Schizosaccharomyces pombe Cyclin-dependent kinases regulatory subunit (suc1)

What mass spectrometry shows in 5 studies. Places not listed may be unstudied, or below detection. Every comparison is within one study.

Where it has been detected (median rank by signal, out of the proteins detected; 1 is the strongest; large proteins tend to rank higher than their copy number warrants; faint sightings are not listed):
- cultured cells [rank 1400 of 2400 (3 studies, 960 to 1600)]

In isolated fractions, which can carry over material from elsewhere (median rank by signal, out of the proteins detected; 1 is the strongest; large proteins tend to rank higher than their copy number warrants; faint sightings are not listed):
- cultured cells, culture medium [rank 410 of 2800 (1 study)]

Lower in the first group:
- thiamine (4 h, slp1 repression) vs 0 h — fission yeast p41-nmt1:slp1 cells grown in EMM — 1.5-fold (n=4)
- thiamine (5 h, slp1 repression) vs 0 h — fission yeast p41-nmt1:slp1 cells grown in EMM — 1.6-fold (n=4)
- thiamine (6 h, slp1 repression) vs 0 h — fission yeast p41-nmt1:slp1 cells grown in EMM — 2-fold (n=4)
- phosphate-free medium for 24 h vs before starvation — Schizosaccharomyces pombe whole-cell lysates — 1.4-fold
- phosphate starvation for 12 h vs phosphate-replete medium — culture medium of Schizosaccharomyces pombe cells grown in defined synthetic medium for 12 h — 1.9-fold (n=3)